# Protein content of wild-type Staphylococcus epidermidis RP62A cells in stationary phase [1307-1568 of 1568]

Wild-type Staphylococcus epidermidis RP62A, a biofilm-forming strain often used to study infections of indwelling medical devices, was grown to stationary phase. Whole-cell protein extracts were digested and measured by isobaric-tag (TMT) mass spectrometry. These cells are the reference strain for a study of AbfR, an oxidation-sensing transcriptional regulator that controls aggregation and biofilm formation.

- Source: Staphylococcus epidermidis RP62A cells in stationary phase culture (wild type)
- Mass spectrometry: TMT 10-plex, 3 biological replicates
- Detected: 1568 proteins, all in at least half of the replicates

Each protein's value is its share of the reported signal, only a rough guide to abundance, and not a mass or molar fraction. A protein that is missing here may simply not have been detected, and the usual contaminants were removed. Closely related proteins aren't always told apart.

1307. SERP2133 – D-lactate dehydrogenase [Q5HL54] [46 ppm]
1308. SERP1145 – Ribosomal RNA small subunit methyltransferase E [Q5HNW9] [46 ppm]
1309. recJ – Single-stranded-DNA-specific exonuclease RecJ [Q5HNR5] [46 ppm]
1310. hemD – Uroporphyrinogen-III synthase [Q5HNN4] [45 ppm]
1311. SERP0327 – DUF402 domain-containing protein [Q5HR66] [45 ppm]
1312. SERP1961 – Acetyltransferase, GNAT family [Q5HLM4] [45 ppm]
1313. SERP0027 – ABC transporter, ATP-binding protein, truncation [Q5HS12] [45 ppm]
1314. SERP0902 – Amino acid permease family protein [Q5HPK9] [45 ppm]
1315. gtfB – UDP-N-acetylglucosamine--peptide N-acetylglucosaminyltransferase stabilizing protein GtfB [Q5HKR8] [45 ppm]
1316. SERP2110 – DUF2179 domain-containing protein [Q5HL77] [44 ppm]
1317. purS – Phosphoribosylformylglycinamidine synthase subunit PurS [Q5HQA3] [44 ppm]
1318. est – Carboxylesterase [Q5HQU7] [44 ppm]
1319. SERP0404 – CHY-type domain-containing protein [Q5HQZ2] [44 ppm]
1320. lytH – Probable cell wall amidase LytH [Q5HNS0] [44 ppm]
1321. SERP2142 – Amino acid permease family protein [Q5HL45] [44 ppm]
1322. SERP2421 – Mechanosensitive ion channel family protein [Q5HKC7] [44 ppm]
1323. SERP0896 – Aspartokinase [Q5HPL5] [44 ppm]
1324. SERP0740 – Hydrolase, haloacid dehalogenase-like family [Q5HQ17] [43 ppm]
1325. corA – Magnesium transport protein CorA [Q5HLP7] [43 ppm]
1326. icaR – Biofilm operon icaADBC HTH-type negative transcriptional regulator IcaR [Q5HKQ1] [43 ppm]
1327. trmD – tRNA (guanine-N(1)-)-methyltransferase [Q5HPV1] [43 ppm]
1328. SERP0929 – AI-2E family transporter [Q5HPI2] [43 ppm]
1329. SERP1384 – DNA-binding response regulator, LuxR family [Q5HN88] [43 ppm]
1330. arlS – Signal transduction histidine-protein kinase ArlS [Q5HPC4] [42 ppm]
1331. SERP2022 – 2-dehydropantoate 2-reductase [Q5HLG5] [42 ppm]
1332. SERP2551 – Uncharacterized protein [Q5HK01] [42 ppm]
1333. SERP2083 – Glyoxalase family protein [Q5HLA4] [42 ppm]
1334. yycJ – Metallo-beta-lactamase family protein YycJ [Q5HK22] [42 ppm]
1335. rpsN – Small ribosomal subunit protein uS14A [Q5HPK6] [42 ppm]
1336. SERP1898 – DUF871 domain-containing protein [Q5HLT4] [42 ppm]
1337. glnR – Glutamine synthetase repressor [Q5HPN3] [42 ppm]
1338. queE – 7-carboxy-7-deazaguanine synthase [Q5HR22] [42 ppm]
1339. cdd – Cytidine deaminase [Q5HNX9] [42 ppm]
1340. SERP0033 – Cyclase, putative [Q5HS06] [41 ppm]
1341. SERP0524 – Type II NADH:quinone oxidoreductase [Q5HQM4] [41 ppm]
1342. SERP0512 – DUF1027 domain-containing protein [Q5HQN6] [41 ppm]
1343. SERP2211 – DUF2648 domain-containing protein [Q5HKX6] [41 ppm]
1344. SERP0203 – Deoxynucleoside kinase family protein [Q5HRJ0] [41 ppm]
1345. leuA – 2-isopropylmalate synthase [Q5HMF9] [41 ppm]
1346. mnhG2 – Putative antiporter subunit mnhG2 [Q5HRA6] [41 ppm]
1347. SERP1158 – Methyltransferase domain-containing protein [Q5HNV6] [40 ppm]
1348. srtA – Sortase [Q5HL98] [40 ppm]
1349. SERP1167 – Divalent metal cation transporter [Q5HNU7] [40 ppm]
1350. SERP1868 – Transporter, putative [Q5HLW4] [39 ppm]
1351. SERP0612 – Sodium transport family protein [Q5HQE1] [39 ppm]
1352. SERP1029 – NTP pyrophosphohydrolase MazG-like domain-containing protein [Q5HP84] [39 ppm]
1353. SERP0119 – Orn/Lys/Arg decarboxylase [Q5HRS4] [39 ppm]
1354. trpC – Indole-3-glycerol phosphate synthase [Q5HPH2] [39 ppm]
1355. SERP2225 – Transcriptional regulator, ArsR family [Q5HKW3] [39 ppm]
1356. SERP0200 – Luciferase-like domain-containing protein [Q5HRJ3] [39 ppm]
1357. SERP2010 – Glucosyltransferase [Q5HLH7] [38 ppm]
1358. rpsO – Small ribosomal subunit protein uS15 [Q5HPR8] [38 ppm]
1359. oppD – Oligopeptide ABC transporter, ATP-binding protein OppD [Q5HQH7] [38 ppm]
1360. SERP0522 – NifU domain protein [Q5HQM6] [38 ppm]
1361. SERP0255 – NAD/GMP synthase domain-containing protein [Q5HRD8] [38 ppm]
1362. aroK – Shikimate kinase [Q5HP11] [37 ppm]
1363. SERP2153 – 2-dehydropantoate 2-reductase [Q5HL34] [37 ppm]
1364. SERP2540 – Membrane protein, putative [Q5HK12] [37 ppm]
1365. mnhD1 – Na(+)/H(+) antiporter subunit D1 [Q5HQL3] [37 ppm]
1366. SERP0713 – DUF7147 domain-containing protein [Q5HQ44] [37 ppm]
1367. msrA-1 – Peptide methionine sulfoxide reductase MsrA [Q5HPI0] [37 ppm]
1368. SERP2134 – Aminotransferase [Q5HL53] [36 ppm]
1369. pcp – Pyroglutamyl-peptidase I [Q5HKM7] [36 ppm]
1370. SERP0029 – Transcriptional regulator, Cro/CI family [Q5HS10] [36 ppm]
1371. tcaR – Transcriptional regulator TcaR [Q5HLN6] [36 ppm]
1372. SERP0167 – PIN domain protein [Q5HRM6] [36 ppm]
1373. queF – NADPH-dependent 7-cyano-7-deazaguanine reductase [Q5HR02] [36 ppm]
1374. SERP1934 – Transcriptional regulator, PadR family [Q5HLQ0] [36 ppm]
1375. SERP0338 – AraC effector-binding domain-containing protein [Q5HR55] [35 ppm]
1376. queC – 7-cyano-7-deazaguanine synthase [Q5HR20] [35 ppm]
1377. rplP – Large ribosomal subunit protein uL16 [Q5HM06] [35 ppm]
1378. SERP2420 – PepSY domain-containing protein [Q5HKC8] [35 ppm]
1379. mnhB2 – Putative antiporter subunit mnhB2 [Q5HRB1] [35 ppm]
1380. ylmG – YlmG protein [Q5HQ02] [35 ppm]
1381. SERP0013 – Yip1 domain-containing protein [Q5HS26] [34 ppm]
1382. SERP2263 – N-acetylmuramoyl-L-alanine amidase domain protein [Q5HKS9] [34 ppm]
1383. SERP1162 – CRM domain-containing protein [Q5HNV2] [34 ppm]
1384. narT – Probable nitrate transporter NarT [Q5HLK7] [34 ppm]
1385. SERP1963 – Acetyltransferase, GNAT family [Q5HLM2] [33 ppm]
1386. SERP1694 – Copper-sensing transcriptional repressor CsoR [Q5HMD4] [33 ppm]
1387. SERP0667 – Class I SAM-dependent rRNA methyltransferase [Q5HQ88] [33 ppm]
1388. rnz – Ribonuclease Z [Q5HP47] [32 ppm]
1389. SERP0039 – Mechanosensitive ion channel family protein [Q5HS00] [31 ppm]
1390. nreC – Oxygen regulatory protein NreC [Q5HLK6] [31 ppm]
1391. SERP0835 – 30S ribosomal protein L7Ae, putative [Q5HPS3] [31 ppm]
1392. bioB – Biotin synthase [Q5HKJ7] [31 ppm]
1393. ecfA2 – Energy-coupling factor transporter ATP-binding protein EcfA2 [Q5HM28] [31 ppm]
1394. SERP2203 – ABC transporter, permease protein [Q5HKY4] [30 ppm]
1395. SERP0907 – CAP domain-containing protein [Q5HPK4] [30 ppm]
1396. SERP0685 – Transcriptional regulator, Cro/CI family [Q5HQ71] [30 ppm]
1397. mnhA1 – Na(+)/H(+) antiporter subunit A1 [Q5HQL0] [29 ppm]
1398. recO – DNA repair protein RecO [Q5HNY1] [29 ppm]
1399. SERP2038 – ABC transporter, ATP-binding protein [Q5HLE9] [29 ppm]
1400. SERP0510 – 5'-nucleotidase family protein [Q5HQN8] [29 ppm]
1401. SERP2015 – Peptidase C39-like domain-containing protein [Q5HLH2] [29 ppm]
1402. modC – Molybdenum ABC transporter, ATP-binding protein ModC [Q5HLX2] [29 ppm]
1403. SERP0642 – Inosine-uridine preferring nucleoside hydrolase family protein [Q5HQB3] [29 ppm]
1404. uppP – Undecaprenyl-diphosphatase [Q5HR54] [28 ppm]
1405. SERP0051 – Efflux protein, LysE family [Q5HRY9] [28 ppm]
1406. mnhC1 – Na(+)/H(+) antiporter subunit C1 [Q5HQL2] [28 ppm]
1407. SERP1402 – Aromatic acid exporter family protein [Q5HN70] [28 ppm]
1408. SERP0022 – Lipoprotein [Q5HS17] [28 ppm]
1409. SERP0772 – Uncharacterized protein [Q5HPY5] [27 ppm]
1410. SERP1778 – Alanine racemase N-terminal domain-containing protein [Q5HM51] [27 ppm]
1411. lgt – Phosphatidylglycerol--prolipoprotein diacylglyceryl transferase [Q5HQW7] [27 ppm]
1412. ansA – asparaginase [Q5HP67] [27 ppm]
1413. SERP0703 – Probable peptidoglycan glycosyltransferase FtsW [Q5HQ54] [26 ppm]
1414. SERP0513 – DUF3055 domain-containing protein [Q5HQN5] [26 ppm]
1415. SERP2288 – 5'-nucleotidase family protein [Q5HKQ5] [25 ppm]
1416. SERP0490 – ABC transporter, permease protein [Q5HQQ8] [25 ppm]
1417. phnC – Phosphonates import ATP-binding protein PhnC [Q5HKQ8] [25 ppm]
1418. SERP2061 – Transcriptional regulator, MerR family [Q5HLC6] [25 ppm]
1419. spsA – Signal peptidase I [Q5HQJ7] [25 ppm]
1420. spxH – ClpXP adapter protein SpxH [Q5HQG8] [24 ppm]
1421. thiE – Thiamine-phosphate synthase [Q5HMD0] [24 ppm]
1422. SERP1165 – Hydrolase, HAD-superfamily, subfamily IIIA [Q5HNU9] [24 ppm]
1423. SERP1009 – Probable queuosine precursor transporter [Q5HPA4] [24 ppm]
1424. SERP0336 – UPF0178 protein SERP0336 [Q5HR57] [24 ppm]
1425. SERP1685 – YdbS-like PH domain-containing protein [Q5HME3] [23 ppm]
1426. SERP0263 – Endonuclease III, putative [Q5HRD0] [23 ppm]
1427. SERP2157 – Transcriptional regulator, LysR family [Q5HL30] [23 ppm]
1428. geh-2 – triacylglycerol lipase [Q5HKF8] [23 ppm]
1429. SERP0091 – Uncharacterized protein [Q5HRV1] [23 ppm]
1430. SERP0661 – ABC transporter, ATP-binding protein [Q5HQ94] [23 ppm]
1431. SERP1918 – Amidohydrolase family protein [Q5HLR5] [23 ppm]
1432. SERP2019 – FmtA-like protein [Q5HLG8] [23 ppm]
1433. tilS – tRNA(Ile)-lysidine synthase [Q5HRP5] [23 ppm]
1434. SERP0402 – Iron compound ABC transporter, ATP-binding protein [Q5HQZ4] [23 ppm]
1435. ilvA – L-threonine dehydratase biosynthetic IlvA [Q5HMF5] [23 ppm]
1436. SERP2023 – Quinolone resistance protein NorB [Q5HLG4] [22 ppm]
1437. SERP0341 – ABC transporter, ATP-binding protein, MsbA family [Q5HR52] [22 ppm]
1438. sbcD – Nuclease SbcCD subunit D [Q5HPJ4] [22 ppm]
1439. SERP1260 – Amino acid permease family protein [Q5HNK8] [22 ppm]
1440. SERP1410 – DUF1811 family protein [Q5HN62] [22 ppm]
1441. SERP2111 – Thioredoxin, putative [Q5HL76] [22 ppm]
1442. SERP0858 – Phage-related replication protein [Q5HPQ0] [21 ppm]
1443. SERP1050 – Helicase Helix-turn-helix domain-containing protein [Q5HP63] [21 ppm]
1444. nrdI – Protein NrdI [Q5HR00] [21 ppm]
1445. SERP2209 – Conserved domain protein [Q5HKX8] [21 ppm]
1446. SERP2199 – 5,10-methylene-tetrahydrofolate dehydrogenase [Q5HKY8] [21 ppm]
1447. SERP0526 – HesB domain protein [Q5HQM2] [21 ppm]
1448. SERP2454 – GIY-YIG domain-containing protein [Q5HK96] [21 ppm]
1449. SERP2071 – glycine oxidase [Q5HLB6] [20 ppm]
1450. cdsA – Phosphatidate cytidylyltransferase [Q5HPT0] [20 ppm]
1451. SERP2278 – Accessory Sec system protein Asp2 [Q5HKR5] [20 ppm]
1452. SERP0317 – Phosphate transporter family protein [Q5HR76] [19 ppm]
1453. SERP0218 – Hydrolase, haloacid dehalogenase-like family [Q5HRH5] [19 ppm]
1454. SERP0272 – Uncharacterized protein [Q5HRC1] [19 ppm]
1455. SERP0028 – DUF3169 family protein [Q5HS11] [19 ppm]
1456. bsaA – Glutathione peroxidase homolog BsaA [Q5HKZ3] [19 ppm]
1457. SERP1408 – Uncharacterized protein [Q5HN64] [19 ppm]
1458. SERP1769 – Hemolysin III, putative [Q5HM60] [19 ppm]
1459. SERP2204 – Putative hemin import ATP-binding protein HrtA [Q5HKY3] [18 ppm]
1460. scpA – Segregation and condensation protein A [Q5HP55] [18 ppm]
1461. SERP1983 – GAF domain-containing protein [Q5HLK4] [18 ppm]
1462. SERP2470 – Spermidine N1-acetyltransferase, putative [Q5HK80] [18 ppm]
1463. SERP0474 – YozE SAM-like domain-containing protein [Q5HQS3] [18 ppm]
1464. SERP1942 – Uncharacterized protein [Q5HLP3] [18 ppm]
1465. SERP2405 – Uncharacterized sensor-like histidine kinase SERP2405 [Q5HKE1] [18 ppm]
1466. thiM – Hydroxyethylthiazole kinase [Q5HMC9] [18 ppm]
1467. ecfA1 – Energy-coupling factor transporter ATP-binding protein EcfA1 [Q5HM27] [18 ppm]
1468. SERP0340 – ABC transporter, ATP-binding protein, MsbA family [Q5HR53] [18 ppm]
1469. tadA – tRNA-specific adenosine deaminase [Q5HRI9] [18 ppm]
1470. SERP1010 – Cell wall enzyme EbsB, putative [Q5HPA3] [17 ppm]
1471. SERP2067 – Membrane protein, putative [Q5HLC0] [17 ppm]
1472. SERP0395 – Membrane protein, putative [Q5HR01] [17 ppm]
1473. SERP0132 – Veg protein [Q5HRR1] [17 ppm]
1474. SERP2356 – Amino acid ABC transporter, amino acid-binding protein [Q5HKI9] [17 ppm]
1475. tdk – Thymidine kinase [Q5HMA3] [17 ppm]
1476. pstB – Phosphate import ATP-binding protein PstB [Q5HPF5] [17 ppm]
1477. lip – Lipase [Q5HKP6] [17 ppm]
1478. SERP1215 – DUF4930 family protein [Q5HNQ0] [17 ppm]
1479. SERP2197 – Zinc-ribbon domain-containing protein [Q5HKZ0] [16 ppm]
1480. SERP2422 – Uncharacterized lipoprotein SERP2422 [Q5HKC6] [16 ppm]
1481. SERP0329 – Sugar efflux transporter, putative [Q5HR64] [16 ppm]
1482. SERP0891 – Thermonuclease [Q5HPL9] [16 ppm]
1483. gntR – Gluconate operon transcriptional repressor [Q5HLC8] [16 ppm]
1484. SERP0647 – Chitinase-related protein [Q5HQA8] [16 ppm]
1485. argD – Acetylornithine aminotransferase [Q5HP24] [16 ppm]
1486. recQ-2 – ATP-dependent DNA helicase RecQ [Q5HP64] [16 ppm]
1487. SERP0701 – UPF0358 protein SERP0701 [Q5HQ56] [16 ppm]
1488. SERP1415 – Radical SAM superfamily domain protein [Q5HN57] [16 ppm]
1489. hisA – 1-(5-phosphoribosyl)-5-[(5-phosphoribosylamino)methylideneamino] imidazole-4-carboxamide isomerase [Q5HKP1] [15 ppm]
1490. SERP0950 – Peptide ABC transporter, ATP-binding protein, putative [Q5HPG2] [15 ppm]
1491. SERP0142 – Polysaccharide biosynthesis protein [Q5HRQ1] [15 ppm]
1492. SERP2090 – Phosphinothricin acetyltransferase, putative [Q5HL97] [15 ppm]
1493. SERP0953 – Nickel import system permease protein NikB [Q5HPF9] [15 ppm]
1494. SERP1914 – Na+/H+ antiporter, putative [Q5HLR9] [15 ppm]
1495. rnmV – Ribonuclease M5 [Q5HRR3] [14 ppm]
1496. purN – Phosphoribosylglycinamide formyltransferase [Q5HQ98] [14 ppm]
1497. SERP1184 – TPR domain protein [Q5HNT0] [14 ppm]
1498. vraB – Putative acetyl-CoA C-acetyltransferase VraB [Q5HRH3] [14 ppm]
1499. SERP2196 – Transcriptional regulator, MarR family [Q5HKZ1] [14 ppm]
1500. SERP0977 – Putative branched-chain amino acid carrier protein SERP0977 [Q5HPD5] [14 ppm]
1501. SERP0671 – Glutaredoxin domain-containing protein [Q5HQ84] [14 ppm]
1502. putP – Sodium/proline symporter [Q5HN32] [14 ppm]
1503. mutY – Adenine DNA glycosylase [Q5HN66] [13 ppm]
1504. SERP1776 – Probable heme-iron transport system permease protein IsdF [Q5HM53] [13 ppm]
1505. SERP0471 – Orthopoxovirus protein, PF05708 family [Q5HQS6] [13 ppm]
1506. SERP0461 – Glyoxalase family protein [Q5HQT6] [13 ppm]
1507. SERP1687 – YdbS-like PH domain-containing protein [Q5HME1] [13 ppm]
1508. mobA – Probable molybdenum cofactor guanylyltransferase [Q5HLY0] [12 ppm]
1509. ecfT – Energy-coupling factor transporter transmembrane protein EcfT [Q5HM29] [12 ppm]
1510. SERP1470 – DUF4097 domain-containing protein [Q5HN04] [12 ppm]
1511. menC – o-succinylbenzoate synthase [Q5HNB3] [12 ppm]
1512. azo1 – FMN-dependent NADPH-azoreductase [Q5HRI7] [12 ppm]
1513. SERP0372 – 6-carboxy-5,6,7,8-tetrahydropterin synthase [Q5HR21] [12 ppm]
1514. SERP1891 – N-acetylmuramoyl-L-alanine amidase, family 4 [Q5HLU1] [12 ppm]
1515. SERP0847 – Short chain dehydrogenase/reductase family protein [Q5HPR1] [12 ppm]
1516. SERP1939 – Thioesterase [Q5HLP6] [11 ppm]
1517. SERP1018 – DUF1798 family protein [Q5HP95] [11 ppm]
1518. SERP0320 – Transcriptional regulator, AraC family [Q5HR73] [11 ppm]
1519. tmcAL – tRNA(Met) cytidine acetate ligase [Q5HQ41] [11 ppm]
1520. SERP0414 – Glycosyl transferase, group 4 family protein [Q5HQY2] [11 ppm]
1521. uraA – Uracil permease [Q5HPZ2] [11 ppm]
1522. SERP0232 – Amino acid permease family protein [Q5HRG1] [11 ppm]
1523. SERP0406 – GrpB family protein [Q5HQZ0] [11 ppm]
1524. SERP0309 – Lipase/esterase, putative [Q5HR84] [10 ppm]
1525. SERP1889 – Monooxygenase family protein [Q5HLU3] [10 ppm]
1526. SERP1471 – DUF1700 domain-containing protein [Q5HN03] [10 ppm]
1527. SERP0662 – Thiamine ABC transporter permease [Q5HQ93] [10 ppm]
1528. SERP2224 – Metallothionein 2-related protein [Q5HKW4] [9.8 ppm]
1529. ilvB – Acetolactate synthase [Q5HMG2] [9.7 ppm]
1530. SERP1362 – Uncharacterized protein [Q5HNA8] [9.7 ppm]
1531. SERP1845 – Glyoxalase-like domain-containing protein [Q5HLY5] [9.2 ppm]
1532. recR – Recombination protein RecR [Q5HRS7] [8.9 ppm]
1533. SERP1354 – S9 family peptidase [Q5HNB6] [8.9 ppm]
1534. ureD – Urease accessory protein UreD [Q5HLV7] [8.8 ppm]
1535. SERP0460 – DUF4260 family protein [Q5HQT7] [8.7 ppm]
1536. SERP0968 – Uncharacterized hydrolase SERP0968 [Q5HPE4] [8.6 ppm]
1537. SERP0040 – DUF951 domain-containing protein [Q5HRZ9] [8.6 ppm]
1538. SERP0712 – UPF0298 protein SERP0712 [Q5HQ45] [8.4 ppm]
1539. ung – Uracil-DNA glycosylase [Q5HRG5] [8.3 ppm]
1540. SERP0113 – Acetyltransferase, GNAT family [Q5HRT0] [8.1 ppm]
1541. SERP1733 – DUF2529 domain-containing protein [Q5HM96] [8.1 ppm]
1542. potD – Spermidine/putrescine ABC transporter, spermidine/putrescine-binding protein [Q5HQ67] [8 ppm]
1543. SERP0036 – cysteine-S-conjugate beta-lyase [Q5HS03] [8 ppm]
1544. SERP0458 – Sodium transport family protein [Q5HQT9] [7.9 ppm]
1545. SERP0954 – Permease [Q5HPF8] [7.3 ppm]
1546. SERP0861 – YlbF family regulator [Q5HPP7] [7 ppm]
1547. SERP2036 – Major facilitator superfamily protein [Q5HLF1] [6.7 ppm]
1548. SERP0035 – Homocysteine S-methyltransferase/5-methyltetrahydrofolate--homocysteine methyltransferase, putative [Q5HS04] [6.6 ppm]
1549. SERP0080 – Cobalamin synthesis protein, putative [Q5HRW2] [6.4 ppm]
1550. SERP1445 – His repressor [Q5HN27] [6.3 ppm]
1551. SERP0254 – AIR carboxylase, putative [Q5HRD9] [6.2 ppm]
1552. pflA – Pyruvate formate-lyase-activating enzyme [Q5HKI0] [6.2 ppm]
1553. SERP0753 – Pyridoxal phosphate homeostasis protein [Q5HQ04] [6.2 ppm]
1554. tcaB – Bcr/CflA family efflux transporter [Q5HLN8] [5.3 ppm]
1555. moaD – Molybdopterin synthase sulfur carrier subunit [Q5HLX9] [4.4 ppm]
1556. SERP0157 – Transcriptional regulator, GntR family [Q5HRN6] [4.4 ppm]
1557. SERP0332 – Lipoprotein, putative [Q5HR61] [4.4 ppm]
1558. SERP1396 – PTS system, IIC component, putative [Q5HN76] [4 ppm]
1559. SERP0243 – Transcriptional regulator [Q5HRF0] [3.9 ppm]
1560. SERP2158 – Amino acid permease family protein [Q5HL29] [3.8 ppm]
1561. SERP1907 – Hydrolase, haloacid dehalogenase-like family [Q5HLS5] [3.6 ppm]
1562. pfoR – Perfringolysin O regulator protein [Q5HRW4] [3.4 ppm]
1563. trpB – Tryptophan synthase beta chain [Q5HPH0] [3.3 ppm]
1564. SERP0735 – Phosphoesterase [Q5HQ22] [3.2 ppm]
1565. hsdR – Type I restriction enzyme SepRPIP endonuclease subunit [Q5HK76] [2.9 ppm]
1566. SERP1179 – UPF0473 protein SERP1179 [Q5HNT5] [2.1 ppm]
1567. feoB – Ferrous iron transport protein B [Q5HL61] [1.2 ppm]
1568. SERP0306 – Iron compound ABC transporter, ATP-binding protein [Q5HR87] [1.1 ppm]